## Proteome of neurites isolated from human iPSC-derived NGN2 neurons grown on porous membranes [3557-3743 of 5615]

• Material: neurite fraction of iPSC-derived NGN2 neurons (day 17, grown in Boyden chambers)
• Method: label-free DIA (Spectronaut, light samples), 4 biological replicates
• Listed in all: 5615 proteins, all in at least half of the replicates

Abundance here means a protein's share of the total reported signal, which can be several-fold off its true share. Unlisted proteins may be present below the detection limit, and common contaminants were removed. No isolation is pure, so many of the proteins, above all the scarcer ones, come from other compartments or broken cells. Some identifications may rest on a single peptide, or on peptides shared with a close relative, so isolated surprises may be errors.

| rank | gene | protein name | amount (ppm) | seen in | usual location |
| --- | --- | --- | --- | --- | --- |
| 3557 | FMC1 | Protein FMC1 homolog | 22 | 4/4 | mitochondrion |
| 3558 | ALAD | Delta-aminolevulinic acid dehydratase | 22 | 4/4 | cytoplasm and cytosol |
| 3559 | CBLB | E3 ubiquitin-protein ligase CBL-B | 22 | 4/4 | cytoplasm |
| 3560 | PRMT7 | Protein arginine N-methyltransferase 7 | 22 | 3/4 | cytoplasm and cytosol |
| 3561 | MCAM | Cell surface glycoprotein MUC18 | 22 | 4/4 | membrane |
| 3562 | PIK3R2 | Phosphatidylinositol 3-kinase regulatory subunit beta | 22 | 4/4 |  |
| 3563 | AGTPBP1 | Cytosolic carboxypeptidase 1 | 22 | 4/4 | cytoplasm and cytosol |
| 3564 | ANAPC4 | Anaphase-promoting complex subunit 4 | 22 | 4/4 | nucleus |
| 3565 | PRDX4 | Peroxiredoxin-4 | 22 | 4/4 | cytoplasm and endoplasmic reticulum |
| 3566 | ETFDH | Electron transfer flavoprotein-ubiquinone oxidoreductase, mitochondrial | 22 | 4/4 | mitochondrion |
| 3567 | DGAT1 | Diacylglycerol O-acyltransferase 1 | 22 | 4/4 | endoplasmic reticulum |
| 3568 | HDAC11 | Histone deacetylase 11 | 22 | 3/4 | nucleus |
| 3569 | EHD4 | EH domain-containing protein 4 | 22 | 4/4 | early endosome membrane and recycling endosome membrane |
| 3570 | SAMHD1 | Deoxynucleoside triphosphate triphosphohydrolase SAMHD1 | 22 | 3/4 | nucleus and chromosome |
| 3571 | CDC42BPA | Serine/threonine-protein kinase MRCK alpha | 22 | 4/4 | cytoplasm and cell projection |
| 3572 | OPTN | Optineurin | 22 | 4/4 | cytoplasm and perinuclear region |
| 3573 | DENND4B | DENN domain-containing protein 4B | 22 | 4/4 | Golgi |
| 3574 | CERS4 | Ceramide synthase 4 | 22 | 4/4 | endoplasmic reticulum |
| 3575 | LSM4 | U6 snRNA-associated Sm-like protein LSm4 | 22 | 4/4 | nucleus |
| 3576 | RBM25 | RNA-binding protein 25 | 22 | 4/4 | nucleus and cytoplasm |
| 3577 | POMGNT2 | Protein O-linked-mannose beta-1,4-N-acetylglucosaminyltransferase 2 | 22 | 4/4 | endoplasmic reticulum |
| 3578 | USP4 | Ubiquitin carboxyl-terminal hydrolase 4 | 22 | 4/4 | cytoplasm and nucleus |
| 3579 | ABHD17B | Alpha/beta hydrolase domain-containing protein 17B | 22 | 4/4 | cell membrane and recycling endosome membrane |
| 3580 | ASTN1 | Astrotactin-1 | 22 | 4/4 | cell membrane and perikaryon |
| 3581 | SPRY4 | Protein sprouty homolog 4 | 22 | 4/4 | cytoplasm and cell projection |
| 3582 | SLC26A6 | Solute carrier family 26 member 6 | 22 | 4/4 | cell membrane and apical cell membrane |
| 3583 | MCMBP | Mini-chromosome maintenance complex-binding protein | 22 | 4/4 | nucleus |
| 3584 | WDFY1 | WD repeat and FYVE domain-containing protein 1 | 22 | 4/4 | early endosome |
| 3585 | TMX2 | Thioredoxin-related transmembrane protein 2 | 22 | 4/4 | endoplasmic reticulum and mitochondrion |
| 3586 | ANKLE2 | Ankyrin repeat and LEM domain-containing protein 2 | 22 | 4/4 | endoplasmic reticulum |
| 3587 | SERPINI1 | Neuroserpin | 22 | 4/4 | secreted and cytoplasmic vesicle |
| 3588 | SCN2A | Sodium channel protein type 2 subunit alpha | 22 | 4/4 | cell membrane |
| 3589 | AADAT | Kynurenine/alpha-aminoadipate aminotransferase, mitochondrial | 22 | 4/4 | mitochondrion |
| 3590 | GLUL | Glutamine synthetase | 22 | 4/4 | cytoplasm and cytosol |
| 3591 | TRMT11 | tRNA (guanine(10)-N(2))-methyltransferase TRMT11 | 22 | 4/4 | cytoplasm |
| 3592 | BRPF3 | Bromodomain and PHD finger-containing protein 3 | 21 | 2/4 | nucleus |
| 3593 | ARHGAP39 | Rho GTPase-activating protein 39 | 21 | 4/4 | nucleus |
| 3594 | PRKCD | Protein kinase C delta type | 21 | 2/4 | cytoplasm and perinuclear region |
| 3595 | TOR1AIP1 | Torsin-1A-interacting protein 1 | 21 | 4/4 | nucleus |
| 3596 | MMAA | Methylmalonic aciduria type A protein, mitochondrial | 21 | 4/4 | mitochondrion and cytoplasm |
| 3597 | IPO13 | Importin-13 | 21 | 4/4 | cytoplasm and nucleus |
| 3598 | GALT | Galactose-1-phosphate uridylyltransferase | 21 | 4/4 |  |
| 3599 | GAREM2 | GRB2-associated and regulator of MAPK protein 2 | 21 | 4/4 |  |
| 3600 | SNRPD1 | Small nuclear ribonucleoprotein Sm D1 | 21 | 4/4 | cytoplasm and cytosol |
| 3601 | RAB31 | Ras-related protein Rab-31 | 21 | 4/4 | Golgi and early endosome |
| 3602 | ABCF1 | ATP-binding cassette sub-family F member 1 | 21 | 4/4 | cytoplasm and nucleus |
| 3603 | MOV10 | Helicase MOV-10 | 21 | 4/4 | cytoplasm and p-body |
| 3604 | STARD7 | StAR-related lipid transfer protein 7, mitochondrial | 21 | 4/4 | mitochondrion |
| 3605 | MCM6 | DNA replication licensing factor MCM6 | 21 | 3/4 | nucleus and chromosome |
| 3606 | ALG2 | Alpha-1,3/1,6-mannosyltransferase ALG2 | 21 | 4/4 | endoplasmic reticulum |
| 3607 | NCKIPSD | NCK-interacting protein with SH3 domain | 21 | 4/4 | nucleus |
| 3608 | CLIP1 | CAP-Gly domain-containing linker protein 1 | 21 | 4/4 | cytoplasm and cytoskeleton |
| 3609 | BOLA2 | BolA-like protein 2 | 21 | 4/4 | cytoplasm and nucleus |
| 3610 | COQ8A | Atypical kinase COQ8A, mitochondrial | 21 | 4/4 | mitochondrion |
| 3611 | HSPA4L | Heat shock 70 kDa protein 4L | 21 | 4/4 | cytoplasm and nucleus |
| 3612 | CFAP20 | Cilia- and flagella-associated protein 20 | 21 | 4/4 | nucleus and cytoplasm |
| 3613 | POP1 | Ribonucleases P/MRP protein subunit POP1 | 21 | 4/4 | nucleus and nucleolus |
| 3614 | YIF1A | Protein YIF1A | 21 | 4/4 | endoplasmic reticulum and Golgi |
| 3615 | FGF13 | Fibroblast growth factor 13 | 21 | 4/4 | nucleus and cytoplasm |
| 3616 | NMT2 | Glycylpeptide N-tetradecanoyltransferase 2 | 21 | 4/4 | cytoplasm and membrane |
| 3617 | RBM3 | RNA-binding protein 3 | 21 | 3/4 | nucleus and cytoplasm |
| 3618 | CYTH1 | Cytohesin-1 | 21 | 4/4 | cell membrane and cytoplasm |
| 3619 | FZD1 | Frizzled-1 | 21 | 4/4 | cell membrane |
| 3620 | NAA30 | N-alpha-acetyltransferase 30 | 21 | 4/4 | cytoplasm and nucleus |
| 3621 | VSNL1 | Visinin-like protein 1 | 21 | 4/4 |  |
| 3622 | SORT1 | Sortilin | 21 | 4/4 | Golgi and endosome membrane |
| 3623 | THNSL1 | Threonine synthase-like 1 | 21 | 4/4 |  |
| 3624 | RB1CC1 | RB1-inducible coiled-coil protein 1 | 21 | 4/4 | nucleus and cytoplasm |
| 3625 | WASHC4 | WASH complex subunit 4 | 21 | 4/4 | early endosome |
| 3626 | NUDT19 | Acyl-coenzyme A diphosphatase NUDT19 | 21 | 4/4 | peroxisome |
| 3627 | RBMX | RNA-binding motif protein, X chromosome | 21 | 3/4 | nucleus |
| 3628 | VMA12 | Vacuolar ATPase assembly protein VMA12 | 21 | 4/4 | cytoplasmic vesicle and copi-coated vesicle membrane |
| 3629 | WDR46 | WD repeat-containing protein 46 | 21 | 3/4 | nucleus and nucleolus |
| 3630 | KBTBD2 | Kelch repeat and BTB domain-containing protein 2 | 21 | 4/4 |  |
| 3631 | AMZ2 | Archaemetzincin-2 | 21 | 2/4 |  |
| 3632 | EIF3G | Eukaryotic translation initiation factor 3 subunit G | 21 | 4/4 | cytoplasm and nucleus |
| 3633 | SNRNP70 | U1 small nuclear ribonucleoprotein 70 kDa | 21 | 4/4 | nucleus and nucleoplasm |
| 3634 | PEX11B | Peroxisomal membrane protein 11B | 21 | 4/4 | peroxisome |
| 3635 | RAB24 | Ras-related protein Rab-24 | 21 | 4/4 | cytoplasm and cytosol |
| 3636 | EPPK1 | Epiplakin | 21 | 4/4 | cytoplasm and cytoskeleton |
| 3637 | AFTPH | Aftiphilin | 21 | 4/4 | cytoplasm and perinuclear region |
| 3638 | MTFP1 | Mitochondrial fission process protein 1 | 21 | 4/4 | mitochondrion |
| 3639 | USP10 | Ubiquitin carboxyl-terminal hydrolase 10 | 21 | 4/4 | cytoplasm and nucleus |
| 3640 | XRCC6 | X-ray repair cross-complementing protein 6 | 21 | 4/4 | nucleus and chromosome |
| 3641 | THOC1 | THO complex subunit 1 | 21 | 3/4 | nucleus and nucleoplasm |
| 3642 | CLVS1 | Clavesin-1 | 21 | 3/4 | Golgi and cytoplasmic vesicle |
| 3643 | CNOT2 | CCR4-NOT transcription complex subunit 2 | 21 | 4/4 | cytoplasm and nucleus |
| 3644 | NAA50 | N-alpha-acetyltransferase 50 | 21 | 4/4 | cytoplasm and nucleus |
| 3645 | BRCC3 | Lys-63-specific deubiquitinase BRCC36 | 21 | 4/4 | nucleus and cytoplasm |
| 3646 | C9orf72 | Guanine nucleotide exchange factor C9orf72 | 21 | 4/4 | cytoplasm and nucleus |
| 3647 | QARS1 | Glutamine--tRNA ligase | 21 | 4/4 | cytoplasm and cytosol |
| 3648 | RALBP1 | RalA-binding protein 1 | 21 | 4/4 | cell membrane and cytoplasm |
| 3649 | PTPN5 | Tyrosine-protein phosphatase non-receptor type 5 | 21 | 3/4 | endoplasmic reticulum |
| 3650 | SLC23A2 | Solute carrier family 23 member 2 | 21 | 4/4 | cell membrane |
| 3651 | DENND10 | DENN domain-containing protein 10 | 21 | 4/4 | late endosome |
| 3652 | MTMR7 | Phosphatidylinositol-3-phosphate phosphatase MTMR7 | 21 | 4/4 | cytoplasm and endomembrane system |
| 3653 | SNAP47 | Synaptosomal-associated protein 47 | 21 | 4/4 | endomembrane system and cytoplasm |
| 3654 | ELP3 | Elongator complex protein 3 | 21 | 4/4 | cytoplasm and nucleus |
| 3655 | MTDH | Protein LYRIC | 21 | 4/4 | endoplasmic reticulum and nucleus |
| 3656 | LPP | Lipoma-preferred partner | 21 | 4/4 | nucleus and cytoplasm |
| 3657 | MDP1 | Magnesium-dependent phosphatase 1 | 21 | 4/4 |  |
| 3658 | CCDC47 | PAT complex subunit CCDC47 | 21 | 4/4 | endoplasmic reticulum and rough endoplasmic reticulum membrane |
| 3659 | GUSB | Beta-glucuronidase | 21 | 3/4 | lysosome |
| 3660 | EIF1AX | Eukaryotic translation initiation factor 1A, X-chromosomal | 21 | 3/4 | cytoplasm |
| 3661 | KRIT1 | Krev interaction trapped protein 1 | 21 | 3/4 | cytoplasm and cytoskeleton |
| 3662 | HNRNPM | Heterogeneous nuclear ribonucleoprotein M | 21 | 4/4 | nucleus and nucleolus |
| 3663 | ARMCX2 | Armadillo repeat-containing X-linked protein 2 | 21 | 4/4 | mitochondrion |
| 3664 | TDRKH | Tudor and KH domain-containing protein | 21 | 4/4 | cytoplasm and mitochondrion |
| 3665 | MED20 | Mediator of RNA polymerase II transcription subunit 20 | 21 | 3/4 | nucleus |
| 3666 | PIP5KL1 | Phosphatidylinositol 4-phosphate 5-kinase-like protein 1 | 21 | 4/4 | cytoplasm and membrane |
| 3667 | TENM1 | Teneurin-1 | 21 | 4/4 | cell membrane and nucleus |
| 3668 | UBE2F | NEDD8-conjugating enzyme UBE2F | 21 | 4/4 |  |
| 3669 | LMBR1L/LMBR1 | Protein LMBR1L | 21 | 4/4 | cell membrane and endoplasmic reticulum |
| 3670 | TRAF6 | TNF receptor-associated factor 6 | 21 | 4/4 | cytoplasm and cell cortex |
| 3671 | ACAP3 | Arf-GAP with coiled-coil, ANK repeat and PH domain-containing protein 3 | 21 | 4/4 |  |
| 3672 | RRP12 | RRP12-like protein | 21 | 2/4 | nucleus and nucleolus |
| 3673 | PLSCR3 | Phospholipid scramblase 3 | 21 | 4/4 | mitochondrion and nucleus |
| 3674 | SMC3 | Structural maintenance of chromosomes protein 3 | 21 | 4/4 | nucleus and chromosome |
| 3675 | UAP1 | UDP-N-acetylhexosamine pyrophosphorylase | 21 | 4/4 | cytoplasm and cytosol |
| 3676 | SMG6 | Telomerase-binding protein EST1A | 21 | 4/4 | nucleus and nucleolus |
| 3677 | CDH6 | Cadherin-6 | 21 | 4/4 | cell membrane |
| 3678 | OTULIN | Ubiquitin thioesterase otulin | 21 | 4/4 | cytoplasm |
| 3679 | ATG101 | Autophagy-related protein 101 | 21 | 4/4 | cytoplasm and preautophagosomal structure |
| 3680 | TRAPPC12 | Trafficking protein particle complex subunit 12 | 21 | 4/4 | endoplasmic reticulum and nucleus |
| 3681 | PFKFB3 | 6-phosphofructo-2-kinase/fructose-2,6-bisphosphatase 3 | 21 | 4/4 |  |
| 3682 | U2AF1 | Splicing factor U2AF 35 kDa subunit | 21 | 4/4 | nucleus |
| 3683 | H1-5 | Histone H1.5 | 21 | 4/4 | nucleus and chromosome |
| 3684 | SRSF6 | Serine/arginine-rich splicing factor 6 | 21 | 2/4 | nucleus |
| 3685 | DAG1 | Dystroglycan 1 | 21 | 4/4 | secreted and extracellular space |
| 3686 | HIF1AN | Hypoxia-inducible factor 1-alpha inhibitor | 21 | 4/4 | nucleus and cytoplasm |
| 3687 | PSMD10 | 26S proteasome non-ATPase regulatory subunit 10 | 21 | 4/4 | cytoplasm and nucleus |
| 3688 | NEK1 | Serine/threonine-protein kinase Nek1 | 21 | 4/4 | nucleus and cytoplasm |
| 3689 | PDCL | Phosducin-like protein | 21 | 4/4 | cell projection and cilium |
| 3690 | MAN2C1 | Alpha-mannosidase 2C1 | 21 | 4/4 | cytoplasm |
| 3691 | FBXO28 | F-box only protein 28 | 21 | 3/4 | chromosome and centromere |
| 3692 | MGME1 | Mitochondrial genome maintenance exonuclease 1 | 20 | 4/4 | mitochondrion |
| 3693 | CHKA | Choline kinase alpha | 20 | 4/4 | cytoplasm and cytosol |
| 3694 | ARHGAP32 | Rho GTPase-activating protein 32 | 20 | 4/4 | postsynaptic density and cell projection |
| 3695 | SMARCD3 | SWI/SNF-related matrix-associated actin-dependent regulator of chromatin subfamily D member 3 | 20 | 3/4 | nucleus |
| 3696 | MSH6 | DNA mismatch repair protein Msh6 | 20 | 3/4 | nucleus and chromosome |
| 3697 | GDE1 | Glycerophosphodiester phosphodiesterase 1 | 20 | 4/4 | cell membrane and cytoplasmic vesicle membrane |
| 3698 | R3HCC1 | R3H and coiled-coil domain-containing protein 1 | 20 | 4/4 |  |
| 3699 | TMOD3 | Tropomodulin-3 | 20 | 4/4 | cytoplasm and cytoskeleton |
| 3700 | RASA2 | Ras GTPase-activating protein 2 | 20 | 4/4 | cytoplasm and perinuclear region |
| 3701 | SF1 | Splicing factor 1 | 20 | 4/4 | nucleus |
| 3702 | GOSR2 | Golgi SNAP receptor complex member 2 | 20 | 4/4 | Golgi and endoplasmic reticulum |
| 3703 | NADK | NAD kinase | 20 | 3/4 |  |
| 3704 | MON1B | Vacuolar fusion protein MON1 homolog B | 20 | 4/4 |  |
| 3705 | MTMR14 | Phosphatidylinositol-3,5-bisphosphate 3-phosphatase MTMR14 | 20 | 4/4 | cytoplasm |
| 3706 | ARMH3 | Armadillo-like helical domain-containing protein 3 | 20 | 4/4 | Golgi and cytoplasm |
| 3707 | ARRDC1 | Arrestin domain-containing protein 1 | 20 | 3/4 | cell membrane |
| 3708 | DNPEP | Aspartyl aminopeptidase | 20 | 4/4 | cytoplasm |
| 3709 | GRAMD1A | Protein Aster-A | 20 | 4/4 | endoplasmic reticulum and cell membrane |
| 3710 | NFU1 | NFU1 iron-sulfur cluster scaffold homolog, mitochondrial | 20 | 4/4 | mitochondrion and cytoplasm |
| 3711 | TMEM128 | Transmembrane protein 128 | 20 | 4/4 | membrane |
| 3712 | NDUFB1 | NADH dehydrogenase [ubiquinone] 1 beta subcomplex subunit 1 | 20 | 4/4 | mitochondrion |
| 3713 | SUPT16H | FACT complex subunit SPT16 | 20 | 3/4 | nucleus and chromosome |
| 3714 | MYEF2 | Myelin expression factor 2 | 20 | 4/4 | nucleus |
| 3715 | AAR2 | Protein AAR2 homolog | 20 | 4/4 |  |
| 3716 | DHRS4 | Dehydrogenase/reductase SDR family member 4 | 20 | 4/4 | peroxisome and nucleus |
| 3717 | SUGP2 | SURP and G-patch domain-containing protein 2 | 20 | 4/4 | nucleus |
| 3718 | MRTO4 | mRNA turnover protein 4 homolog | 20 | 3/4 | nucleus and nucleolus |
| 3719 | CDC34 | Ubiquitin-conjugating enzyme E2 R1 | 20 | 4/4 | cytoplasm and nucleus |
| 3720 | TSC1 | Hamartin | 20 | 4/4 | lysosome and cytoplasm |
| 3721 | PTPRA | Receptor-type tyrosine-protein phosphatase alpha | 20 | 4/4 | cell membrane and cell junction |
| 3722 | MGST1 | Microsomal glutathione S-transferase 1 | 20 | 4/4 | endoplasmic reticulum and mitochondrion |
| 3723 | SPECC1 | Cytospin-B | 20 | 4/4 | nucleus and membrane |
| 3724 | PAQR7 | Membrane progestin receptor alpha | 20 | 4/4 | cell membrane |
| 3725 | WDR20 | WD repeat-containing protein 20 | 20 | 4/4 | cytoplasm and nucleus |
| 3726 | UQCC2 | Ubiquinol-cytochrome c reductase complex assembly factor 2 | 20 | 4/4 | mitochondrion |
| 3727 | ALG11 | GDP-Man:Man(3)GlcNAc(2)-PP-Dol alpha-1,2-mannosyltransferase | 20 | 4/4 | endoplasmic reticulum |
| 3728 | NDOR1 | NADPH-dependent diflavin oxidoreductase 1 | 20 | 3/4 | cytoplasm and perinuclear region |
| 3729 | ALG5 | Dolichyl-phosphate beta-glucosyltransferase | 20 | 4/4 | endoplasmic reticulum |
| 3730 | ZC3HAV1 | Zinc finger CCCH-type antiviral protein 1 | 20 | 4/4 | cytoplasm and nucleus |
| 3731 | PRRC2C | Protein PRRC2C | 20 | 4/4 | cytoplasm and stress granule |
| 3732 | MRPS15 | Small ribosomal subunit protein uS15m | 20 | 4/4 | mitochondrion |
| 3733 | COG3 | Conserved oligomeric Golgi complex subunit 3 | 20 | 3/4 | Golgi |
| 3734 | NFS1 | Cysteine desulfurase | 20 | 4/4 | mitochondrion and cytoplasm |
| 3735 | CLSTN3 | Calsyntenin-3 | 20 | 4/4 | postsynaptic cell membrane and endoplasmic reticulum |
| 3736 | RRM2B | Ribonucleoside-diphosphate reductase subunit M2 B | 20 | 4/4 | cytoplasm and nucleus |
| 3737 | SLC25A44 | Solute carrier family 25 member 44 | 20 | 4/4 | mitochondrion |
| 3738 | CHMP1B | Charged multivesicular body protein 1b | 20 | 3/4 | cytoplasm and cytosol |
| 3739 | RAB27A | Ras-related protein Rab-27A | 20 | 3/4 | membrane and melanosome |
| 3740 | HMGCL | Hydroxymethylglutaryl-CoA lyase, mitochondrial | 20 | 4/4 | mitochondrion and peroxisome |
| 3741 | TMEM120A | Transmembrane protein 120A | 20 | 4/4 | cell membrane and nucleus |
| 3742 | SCAPER | S phase cyclin A-associated protein in the endoplasmic reticulum | 20 | 3/4 | endoplasmic reticulum and nucleus |
| 3743 | CDK11B | Cyclin-dependent kinase 11B | 20 | 3/4 | cytoplasm and nucleus |